**Polar metabolites in cerebellum versus cerebral cortex of young adult mice**

Cerebellum and cerebral cortex were dissected from 16-week-old male and female C57BL/6N mice whose blood had been flushed out by perfusion with saline. Polar metabolites were extracted, derivatized and measured by gas chromatography–mass spectrometry. The cerebellum holds proportionally more myelinated white matter than the cortex and receives different neuromodulatory inputs.

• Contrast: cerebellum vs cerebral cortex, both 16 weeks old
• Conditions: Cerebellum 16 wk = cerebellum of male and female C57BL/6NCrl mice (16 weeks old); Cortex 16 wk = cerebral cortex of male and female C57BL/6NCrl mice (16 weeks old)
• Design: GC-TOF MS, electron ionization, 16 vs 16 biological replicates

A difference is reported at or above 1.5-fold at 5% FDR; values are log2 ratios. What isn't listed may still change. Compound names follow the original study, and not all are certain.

Of 122 compounds compared, 3 were higher and 4 lower in “Cerebellum 16 wk” than in “Cortex 16 wk”.

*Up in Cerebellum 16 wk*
{"compound": "Galactosylglycerol", "log2_ratio": "+1.3", "q": "5e-09"}
{"compound": "Fructose", "log2_ratio": "+0.9", "q": 0.007}
{"compound": "beta-Alanine", "log2_ratio": "+0.7", "q": 0.02}

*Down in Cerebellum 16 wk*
{"metabolite": "5-Hydroxyindole-3-acetic acid", "log2_ratio": -1.1, "q": "4e-07"}
{"metabolite": "2-Hydroxyglutaric acid", "log2_ratio": -0.9, "q": "6e-06"}
{"metabolite": "N-Acetylmannosamine", "log2_ratio": -0.8, "q": "2e-06"}
{"metabolite": "Xylonolactone", "log2_ratio": -0.7, "q": 0.005}

Galactosylglycerol, a breakdown product of galactolipids enriched in myelin, is higher in cerebellum, which fits its larger white-matter share. 5-Hydroxyindole-3-acetic acid, the main serotonin metabolite, is lower in cerebellum than in cortex. Because both regions are mixtures of grey and white matter, part of any difference may reflect tissue composition rather than the metabolism of individual cells.